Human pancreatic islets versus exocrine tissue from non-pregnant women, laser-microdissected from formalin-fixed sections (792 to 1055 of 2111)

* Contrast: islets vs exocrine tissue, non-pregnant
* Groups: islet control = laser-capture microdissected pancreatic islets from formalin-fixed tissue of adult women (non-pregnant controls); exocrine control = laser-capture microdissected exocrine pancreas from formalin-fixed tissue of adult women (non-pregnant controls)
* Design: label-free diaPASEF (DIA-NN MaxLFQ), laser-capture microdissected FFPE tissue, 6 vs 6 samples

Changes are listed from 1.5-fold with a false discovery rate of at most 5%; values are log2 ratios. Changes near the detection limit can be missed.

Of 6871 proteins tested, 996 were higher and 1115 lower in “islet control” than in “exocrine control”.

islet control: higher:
* Thioredoxin-related transmembrane protein 4 (TMX4) [+1.1, 6/6 agree]
* A-kinase anchor protein 11 (AKAP11) [+1.1, 6/6 agree]
* Early estrogen-induced gene 1 protein (EEIG1) [+1.1, 6/6 agree]
* Golgi apparatus protein 1 (GLG1) [+1.1, 6/6 agree]
* Retrotransposon Gag-like protein 8C (RTL8C) [+1.1, 6/6 agree]
* Kinesin-like protein KIF3A (KIF3A) [+1.1, 6/6 agree]
* Zinc transporter ZIP6 (SLC39A6) [+1.1, 6/6 agree]
* SWI/SNF-related matrix-associated actin-dependent regulator of chromatin subfamily A member 1 (SMARCA1) [+1.1, 6/6 agree]
* von Willebrand factor A domain-containing protein 5A (VWA5A) [+1.1, 6/6 agree]
* Nucleoplasmin-2 (NPM2) [+1.1, 6/6 agree]
* NAD-dependent malic enzyme, mitochondrial (ME2) [+1.1, 6/6 agree]
* Phosphatidylinositol 3,4,5-trisphosphate-dependent Rac exchanger 1 protein (PREX1) [+1.1, 6/6 agree]
* Transcription elongation factor A protein-like 6 (TCEAL6) [+1.1, 6/6 agree]
* Rho GTPase-activating protein 44 (ARHGAP44) [+1.1, 5/5 agree]
* Protein kinase C epsilon type (PRKCE) [+1.1, 6/6 agree]
* Very-long-chain (3R)-3-hydroxyacyl-CoA dehydratase 3 (HACD3) [+1.1, 6/6 agree]
* Rap guanine nucleotide exchange factor 4 (RAPGEF4) [+1.1, 6/6 agree]
* C->U-editing enzyme APOBEC-2 (APOBEC2) [+1.1, 6/6 agree]
* Neuron navigator 1 (NAV1) [+1.1, 6/6 agree]
* ATP-dependent 6-phosphofructokinase, platelet type (PFKP) [+1.1, 6/6 agree]
* Disks large homolog 2 (DLG2) [+1.1, 6/6 agree]
* Spectrin beta chain, erythrocytic (SPTB) [+1.1, 6/6 agree]
* Secernin-1 (SCRN1) [+1.1, 6/6 agree]
* Lysophosphatidylcholine acyltransferase 1 (LPCAT1) [+1.1, 6/6 agree]
* Myotubularin-related protein 9 (MTMR9) [+1.1, 6/6 agree]
* Chondroitin sulfate proteoglycan 4 (CSPG4) [+1.1, 6/6 agree]
* Receptor-type tyrosine-protein phosphatase eta (PTPRJ) [+1.1, 6/6 agree]
* Ubiquilin-2 (UBQLN2) [+1.1, 6/6 agree]
* Cell cycle control protein 50A (TMEM30A) [+1.1, 6/6 agree]
* Bis(5'-adenosyl)-triphosphatase ENPP4 (ENPP4) [+1.1, 6/6 agree]
* Ubiquitin carboxyl-terminal hydrolase 11 (USP11) [+1.1, 6/6 agree]
* Acylphosphatase-1 (ACYP1) [+1.1, 6/6 agree]
* GPI ethanolamine phosphate transferase 2, catalytic subunit (PIGG) [+1.1, 6/6 agree]
* Serum paraoxonase/lactonase 3 (PON3) [+1.1, 5/6 agree]
* TLE family member 5 (TLE5) [+1.1, 6/6 agree]
* Actin-binding LIM protein 2 (ABLIM2) [+1.1, 6/6 agree]
* ADP/ATP translocase 1 (SLC25A4) [+1.1, 6/6 agree]
* DnaJ homolog subfamily C member 12 (DNAJC12) [+1.1, 6/6 agree]
* [Pyruvate dehydrogenase (acetyl-transferring)] kinase isozyme 3, mitochondrial (PDK3) [+1.1, 6/6 agree]
* Actin-binding LIM protein 1 (ABLIM1) [+1.1, 6/6 agree]
* Very low-density lipoprotein receptor (VLDLR) [+1.1, 6/6 agree]
* Sulfhydryl oxidase 1 (QSOX1) [+1.1, 6/6 agree]
* Microtubule-associated protein RP/EB family member 2 (MAPRE2) [+1.1, 6/6 agree]
* Transport and Golgi organization protein 2 homolog (TANGO2) [+1.0, 6/6 agree]
* Patatin-like phospholipase domain-containing protein 6 (PNPLA6) [+1.0, 6/6 agree]
* Small VCP/p97-interacting protein (SVIP) [+1.0, 6/6 agree]
* Bifunctional UDP-N-acetylglucosamine 2-epimerase/N-acetylmannosamine kinase (GNE) [+1.0, 6/6 agree]
* Glucose-fructose oxidoreductase domain-containing protein 2 (GFOD2) [+1.0, 6/6 agree]
* Neural cell adhesion molecule 1 (NCAM1) [+1.0, 6/6 agree]
* PDZ and LIM domain protein 2 (PDLIM2) [+1.0, 6/6 agree]
* RAC-gamma serine/threonine-protein kinase (AKT3) [+1.0, 6/6 agree]
* Coactosin-like protein (COTL1) [+1.0, 6/6 agree]
* Nucleosome assembly protein 1-like 5 (NAP1L5) [+1.0, 6/6 agree]
* OCIA domain-containing protein 2 (OCIAD2) [+1.0, 6/6 agree]
* Arf-GAP with SH3 domain, ANK repeat and PH domain-containing protein 1 (ASAP1) [+1.0, 6/6 agree]
* Phosphatidylinositide phosphatase SAC2 (INPP5F) [+1.0, 6/6 agree]
* Serine/threonine-protein phosphatase 2B catalytic subunit beta isoform (PPP3CB) [+1.0, 6/6 agree]
* NF-kappa-B inhibitor-interacting Ras-like protein 1 (NKIRAS1) [+1.0, 6/6 agree]
* SURP and G-patch domain-containing protein 2 (SUGP2) [+1.0, 6/6 agree]
* Nucleobindin-1 (NUCB1) [+1.0, 6/6 agree]
* GTPase HRas (HRAS) [+1.0, 6/6 agree]
* Pleckstrin homology domain-containing family A member 6 (PLEKHA6) [+1.0, 6/6 agree]
* Dolichyl-diphosphooligosaccharide--protein glycosyltransferase subunit TUSC3 (TUSC3) [+1.0, 6/6 agree]
* [F-actin]-monooxygenase MICAL1 (MICAL1) [+1.0, 6/6 agree]
* Equilibrative nucleoside transporter 1 (SLC29A1) [+1.0, 6/6 agree]
* BBSome complex member BBS2 (BBS2) [+1.0, 6/6 agree]
* Patatin-like phospholipase domain-containing protein 7 (PNPLA7) [+1.0, 6/6 agree]
* Core histone macro-H2A.2 (MACROH2A2) [+1.0, 6/6 agree]
* Vacuolar protein sorting-associated protein 26B (VPS26B) [+1.0, 6/6 agree]
* 3',5'-cyclic-AMP phosphodiesterase 4D (PDE4D) [+1.0, 6/6 agree]
* 45 kDa calcium-binding protein (SDF4) [+1.0, 6/6 agree]
* BTB/POZ domain-containing protein KCTD12 (KCTD12) [+1.0, 6/6 agree]
* Guanine nucleotide exchange factor C9orf72 (C9orf72) [+1.0, 6/6 agree]
* Prenylated Rab acceptor protein 1 (RABAC1) [+1.0, 6/6 agree]
* Calcium/calmodulin-dependent protein kinase kinase 1 (CAMKK1) [+1.0, 6/6 agree]
* Glutamine amidotransferase-like class 1 domain-containing protein 1 (GATD1) [+1.0, 6/6 agree]
* Butyrophilin subfamily 2 member A1 (BTN2A1) [+1.0, 6/6 agree]
* Phospholipid-transporting ATPase ABCA3 (ABCA3) [+1.0, 6/6 agree]
* Heparan-sulfate 6-O-sulfotransferase 1 (HS6ST1) [+1.0, 6/6 agree]
* LysM and putative peptidoglycan-binding domain-containing protein 1 (LYSMD1) [+1.0, 6/6 agree]
* Gamma-aminobutyric acid receptor-associated protein-like 2 (GABARAPL2) [+1.0, 6/6 agree]
* Forkhead box protein P4 (FOXP4) [+1.0, 6/6 agree]
* Kinesin-associated protein 3 (KIFAP3) [+1.0, 6/6 agree]
* Stathmin (STMN1) [+1.0, 6/6 agree]
* PALM2-AKAP2 fusion protein (PALM2AKAP2) [+1.0, 6/6 agree]
* Sodium/hydrogen exchanger 6 (SLC9A6) [+1.0, 6/6 agree]
* Ras-associated and pleckstrin homology domains-containing protein 1 (RAPH1) [+1.0, 6/6 agree]
* Ras-related protein Rab-4B (RAB4B) [+1.0, 6/6 agree]
* Annexin A7 (ANXA7) [+1.0, 6/6 agree]
* MOB kinase activator 1B (MOB1B/MOB1A) [+1.0, 6/6 agree]
* ATPase inhibitor, mitochondrial (ATP5IF1) [+1.0, 6/6 agree]
* Toll-interacting protein (TOLLIP) [+1.0, 6/6 agree]
* Doublesex- and mab-3-related transcription factor 2 (DMRT2) [+1.0, 6/6 agree]
* Atypical kinase COQ8B, mitochondrial (COQ8B) [+1.0, 6/6 agree]
* Beta-2-microglobulin (B2M) [+1.0, 6/6 agree]
* Carbohydrate sulfotransferase 14 (CHST14) [+1.0, 6/6 agree]
* SPRY domain-containing protein 7 (SPRYD7) [+1.0, 6/6 agree]
* Calcium/calmodulin-dependent protein kinase type II subunit delta (CAMK2D) [+1.0, 6/6 agree]
* F-box only protein 44 (FBXO44) [+1.0, 6/6 agree]
* Phospholipid phosphatase 1 (PLPP1) [+1.0, 6/6 agree]
* Unconventional myosin-Id (MYO1D) [+1.0, 6/6 agree]
* LYR motif-containing protein 2 (LYRM2) [+1.0, 6/6 agree]
* Multiple PDZ domain protein (MPDZ) [+1.0, 6/6 agree]
* GATOR1 complex protein DEPDC5 (DEPDC5) [+1.0, 6/6 agree]
* Protein OSCP1 (OSCP1) [+1.0, 6/6 agree]
* ER lumen protein-retaining receptor 1 (KDELR1) [+1.0, 6/6 agree]
* MAP kinase-activating death domain protein (MADD) [+1.0, 6/6 agree]
* CDGSH iron-sulfur domain-containing protein 1 (CISD1) [+1.0, 6/6 agree]
* Cytoplasmic dynein 2 light intermediate chain 1 (DYNC2LI1) [+1.0, 6/6 agree]
* Tumor protein D52 (TPD52) [+1.0, 6/6 agree]
* Neuroplastin (NPTN) [+1.0, 6/6 agree]
* Calcium-independent phospholipase A2-gamma (PNPLA8) [+1.0, 6/6 agree]
* DnaJ homolog subfamily C member 5 (DNAJC5) [+1.0, 6/6 agree]
* Serine/threonine-protein kinase MRCK alpha (CDC42BPA) [+1.0, 6/6 agree]
* Diablo IAP-binding mitochondrial protein (DIABLO) [+1.0, 6/6 agree]
* Transmembrane protein 65 (TMEM65) [+0.9, 6/6 agree]
* Dynamin-like GTPase OPA1, mitochondrial (OPA1) [+0.9, 6/6 agree]
* Dystonin (DST) [+0.9, 6/6 agree]
* Syntaxin-12 (STX12) [+0.9, 6/6 agree]
* Podocan (PODN) [+0.9, 6/6 agree]
* CUB domain-containing protein 1 (CDCP1) [+0.9, 6/6 agree]
* Solute carrier family 25 member 53 (SLC25A53) [+0.9, 6/6 agree]
* Large ribosomal subunit protein mL65 (MRPS30) [+0.9, 6/6 agree]
* Kunitz-type protease inhibitor 2 (SPINT2) [+0.9, 6/6 agree]
* Transcription elongation factor A protein-like 4 (TCEAL4) [+0.9, 6/6 agree]
* Palladin (PALLD) [+0.9, 6/6 agree]
* Solute carrier family 2, facilitated glucose transporter member 1 (SLC2A1) [+0.9, 6/6 agree]
* CB1 cannabinoid receptor-interacting protein 1 (CNRIP1) [+0.9, 6/6 agree]
* Protein NipSnap homolog 3A (NIPSNAP3A) [+0.9, 6/6 agree]
* Serine/threonine-protein kinase Nek1 (NEK1) [+0.9, 6/6 agree]
* Kelch repeat and BTB domain-containing protein 6 (KBTBD6) [+0.9, 6/6 agree]
* Protein-tyrosine sulfotransferase 1 (TPST1) [+0.9, 6/6 agree]

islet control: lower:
* Fibulin-5 (FBLN5) [-1.2, 6/6 agree]
* Mucin-1 (MUC1) [-1.2, 5/5 agree]
* Solute carrier family 25 member 45 (SLC25A45) [-1.2, 2/2 agree]
* Large ribosomal subunit protein uL23 (RPL23A) [-1.2, 6/6 agree]
* Integrin alpha-M (ITGAM) [-1.2, 6/6 agree]
* Small ribosomal subunit protein eS10 (RPS10) [-1.2, 6/6 agree]
* Thyroid receptor-interacting protein 6 (TRIP6) [-1.2, 6/6 agree]
* Tyrosine-protein kinase Lyn (LYN) [-1.2, 6/6 agree]
* Muscarinic acetylcholine receptor M3 (CHRM3) [-1.2, 4/4 agree]
* Mitochondrial 2-oxodicarboxylate carrier (SLC25A21) [-1.2, 5/5 agree]
* Eukaryotic translation initiation factor 5A-1 (EIF5A) [-1.2, 6/6 agree]
* Large ribosomal subunit protein eL8 (RPL7A) [-1.2, 6/6 agree]
* Large ribosomal subunit protein eL22 (RPL22) [-1.2, 6/6 agree]
* Annexin A2 (ANXA2) [-1.2, 6/6 agree]
* Deoxyribonuclease TATDN1 (TATDN1) [-1.2, 6/6 agree]
* Calcium load-activated calcium channel (TMCO1) [-1.2, 6/6 agree]
* Cingulin-like protein 1 (CGNL1) [-1.2, 5/5 agree]
* Small ribosomal subunit protein eS6 (RPS6) [-1.2, 6/6 agree]
* Macrophage mannose receptor 1 (MRC1) [-1.2, 6/6 agree]
* Mitochondrial coenzyme A diphosphatase NUDT8 (NUDT8) [-1.2, 6/6 agree]
* Regulator of nonsense transcripts 3A (UPF3A) [-1.2, 6/6 agree]
* Small ribosomal subunit protein RACK1 (RACK1) [-1.2, 6/6 agree]
* Prominin-1 (PROM1) [-1.2, 3/3 agree]
* Synaptosomal-associated protein 23 (SNAP23) [-1.2, 6/6 agree]
* Leucine-rich repeats and immunoglobulin-like domains protein 1 (LRIG1) [-1.2, 6/6 agree]
* Tropomodulin-3 (TMOD3) [-1.2, 6/6 agree]
* Adenosine deaminase (ADA) [-1.2, 5/5 agree]
* Anthrax toxin receptor 2 (ANTXR2) [-1.2, 6/6 agree]
* S-adenosylmethionine synthase isoform type-2 (MAT2A) [-1.2, 6/6 agree]
* Cyclin-Y-like protein 1 (CCNYL1) [-1.2, 6/6 agree]
* Annexin A9 (ANXA9) [-1.2, 4/4 agree]
* Vesicle-associated membrane protein 8 (VAMP8) [-1.2, 6/6 agree]
* Small ribosomal subunit protein eS8 (RPS8) [-1.2, 6/6 agree]
* Large ribosomal subunit protein uL2 (RPL8) [-1.2, 6/6 agree]
* Large ribosomal subunit protein uL18 (RPL5) [-1.2, 6/6 agree]
* Small ribosomal subunit protein uS4 (RPS9) [-1.2, 6/6 agree]
* Leucine-rich alpha-2-glycoprotein (LRG1) [-1.2, 6/6 agree]
* Tax1-binding protein 3 (TAX1BP3) [-1.2, 6/6 agree]
* BOS complex subunit NOMO1 (NOMO1) [-1.2, 6/6 agree]
* Glutamine synthetase (GLUL) [-1.2, 6/6 agree]
* Peptidyl-prolyl cis-trans isomerase B (PPIB) [-1.2, 6/6 agree]
* Eukaryotic translation initiation factor 2 subunit 1 (EIF2S1) [-1.2, 6/6 agree]
* Lysophosphatidylcholine acyltransferase 2 (LPCAT2) [-1.2, 5/5 agree]
* Large ribosomal subunit protein eL21 (RPL21) [-1.2, 6/6 agree]
* Small ribosomal subunit protein uS5 (RPS2) [-1.2, 6/6 agree]
* Small ribosomal subunit protein uS7 (RPS5) [-1.2, 6/6 agree]
* E3 ubiquitin-protein ligase RNF181 (RNF181) [-1.2, 6/6 agree]
* Cingulin (CGN) [-1.2, 6/6 agree]
* Large ribosomal subunit protein uL30 (RPL7) [-1.2, 6/6 agree]
* Large ribosomal subunit protein uL4 (RPL4) [-1.2, 6/6 agree]
* Cdc42 effector protein 1 (CDC42EP1) [-1.2, 6/6 agree]
* Metalloreductase STEAP3 (STEAP3) [-1.2, 6/6 agree]
* Large ribosomal subunit protein eL30 (RPL30) [-1.2, 6/6 agree]
* Receptor-type tyrosine-protein phosphatase kappa (PTPRK) [-1.2, 6/6 agree]
* Serpin B6 (SERPINB6) [-1.2, 6/6 agree]
* C-1-tetrahydrofolate synthase, cytoplasmic (MTHFD1) [-1.2, 6/6 agree]
* UPF0488 protein C8orf33 (C8orf33) [-1.2, 6/6 agree]
* Histamine N-methyltransferase (HNMT) [-1.2, 6/6 agree]
* Apolipoprotein D (APOD) [-1.1, 6/6 agree]
* Eukaryotic translation initiation factor 3 subunit J (EIF3J) [-1.1, 6/6 agree]
* Hexokinase HKDC1 (HKDC1) [-1.1, 6/6 agree]
* Volume-regulated anion channel subunit LRRC8E (LRRC8E) [-1.1, 3/3 agree]
* Small ribosomal subunit protein uS13 (RPS18) [-1.1, 6/6 agree]
* Toll-like receptor 3 (TLR3) [-1.1, 4/4 agree]
* Transmembrane protein 51 (TMEM51) [-1.1, 6/6 agree]
* A-kinase anchor protein 7 isoforms alpha and beta (AKAP7) [-1.1, 4/4 agree]
* Nuclear autoantigen Sp-100 (SP100) [-1.1, 6/6 agree]
* Protein S100-A16 (S100A16) [-1.1, 6/6 agree]
* Ankyrin-3 (ANK3) [-1.1, 6/6 agree]
* Small ribosomal subunit protein uS3 (RPS3) [-1.1, 6/6 agree]
* Large ribosomal subunit protein eL6 (RPL6) [-1.1, 6/6 agree]
* Large ribosomal subunit protein uL10 (RPLP0) [-1.1, 6/6 agree]
* Ubiquitin-fold modifier 1 (UFM1) [-1.1, 6/6 agree]
* Large ribosomal subunit protein uL13 (RPL13A) [-1.1, 6/6 agree]
* Nuclear factor 1 A-type (NFIA) [-1.1, 6/6 agree]
* Large ribosomal subunit protein uL5 (RPL11) [-1.1, 6/6 agree]
* Out at first protein homolog (OAF) [-1.1, 2/2 agree]
* Protein phosphatase 1 regulatory subunit 14A (PPP1R14A) [-1.1, 2/2 agree]
* Small ribosomal subunit protein eS19 (RPS19) [-1.1, 6/6 agree]
* Junctional cadherin 5-associated protein (JCAD) [-1.1, 6/6 agree]
* Inositol 1,4,5-triphosphate receptor associated 2 (IRAG2) [-1.1, 2/2 agree]
* Large ribosomal subunit protein eL34 (RPL34) [-1.1, 6/6 agree]
* Cytoplasmic 60S subunit biogenesis factor ZNF622 (ZNF622) [-1.1, 6/6 agree]
* Hydroxymethylglutaryl-CoA synthase, mitochondrial (HMGCS2) [-1.1, 6/6 agree]
* Fibrillin-1 (FBN1) [-1.1, 5/6 agree]
* Flavin reductase (NADPH) (BLVRB) [-1.1, 6/6 agree]
* Calmin (CLMN) [-1.1, 6/6 agree]
* Dehydrogenase/reductase SDR family member 7B (DHRS7B) [-1.1, 6/6 agree]
* Large ribosomal subunit protein uL14 (RPL23) [-1.1, 6/6 agree]
* Krueppel-like factor 13 (KLF13) [-1.1, 6/6 agree]
* Catalase (CAT) [-1.1, 6/6 agree]
* N-alpha-acetyltransferase 16, NatA auxiliary subunit (NAA16) [-1.1, 6/6 agree]
* Syndecan-4 (SDC4) [-1.1, 5/5 agree]
* Arpin (ARPIN) [-1.1, 6/6 agree]
* Large ribosomal subunit protein uL24 (RPL26) [-1.1, 6/6 agree]
* Unconventional myosin-Vc (MYO5C) [-1.1, 6/6 agree]
* Dolichyl-diphosphooligosaccharide--protein glycosyltransferase subunit DAD1 (DAD1) [-1.1, 6/6 agree]
* Thioredoxin domain-containing protein 12 (TXNDC12) [-1.1, 6/6 agree]
* Mixed lineage kinase domain-like protein (MLKL) [-1.1, 4/4 agree]
* Forkhead box protein O3 (FOXO3) [-1.1, 6/6 agree]
* Ubiquilin-4 (UBQLN4) [-1.1, 6/6 agree]
* Elastin (ELN) [-1.1, 4/4 agree]
* Argininosuccinate synthase (ASS1) [-1.1, 6/6 agree]
* Multiple coagulation factor deficiency protein 2 (MCFD2) [-1.1, 6/6 agree]
* RNA-binding protein NOB1 (NOB1) [-1.1, 6/6 agree]
* Methanethiol oxidase (SELENBP1) [-1.1, 6/6 agree]
* Large ribosomal subunit protein uL15 (RPL27A) [-1.1, 6/6 agree]
* Small ribosomal subunit protein uS17 (RPS11) [-1.1, 6/6 agree]
* Sorbin and SH3 domain-containing protein 2 (SORBS2) [-1.1, 6/6 agree]
* Protein kinase C and casein kinase substrate in neurons protein 3 (PACSIN3) [-1.1, 6/6 agree]
* Small ribosomal subunit protein eS25 (RPS25) [-1.1, 6/6 agree]
* UDP-GalNAc:beta-1,3-N-acetylgalactosaminyltransferase 2 (B3GALNT2) [-1.1, 4/4 agree]
* Branched-chain alpha-ketoacid dehydrogenase kinase (BCKDK) [-1.1, 6/6 agree]
* Probable D-lactate dehydrogenase, mitochondrial (LDHD) [-1.1, 6/6 agree]
* ARF GTPase-activating protein GIT2 (GIT2) [-1.1, 6/6 agree]
* Perilipin-3 (PLIN3) [-1.1, 6/6 agree]
* Elongation factor 2 (EEF2) [-1.1, 6/6 agree]
* BICD family-like cargo adapter 2 (BICDL2) [-1.1, 3/3 agree]
* UDP-glucose 6-dehydrogenase (UGDH) [-1.1, 6/6 agree]
* Eukaryotic elongation factor 2 kinase (EEF2K) [-1.1, 5/5 agree]
* Large ribosomal subunit protein eL31 (RPL31) [-1.1, 6/6 agree]
* Glypican-4 (GPC4) [-1.1, 6/6 agree]
* Large ribosomal subunit protein eL13 (RPL13) [-1.1, 6/6 agree]
* Cysteine--tRNA ligase, cytoplasmic (CARS1) [-1.1, 6/6 agree]
* Aminomethyltransferase, mitochondrial (AMT) [-1.1, 6/6 agree]
* Arylsulfatase D (ARSD) [-1.1, 6/6 agree]
* Ectonucleotide pyrophosphatase/phosphodiesterase family member 1 (ENPP1) [-1.1, 6/6 agree]
* eIF5-mimic protein 1 (BZW2) [-1.1, 6/6 agree]
* Desmoglein-2 (DSG2) [-1.1, 6/6 agree]
* Collagen alpha-2(I) chain (COL1A2) [-1.1, 6/6 agree]
* Epithelial splicing regulatory protein 2 (ESRP2) [-1.1, 6/6 agree]
* Large ribosomal subunit protein eL24 (RPL24) [-1.1, 6/6 agree]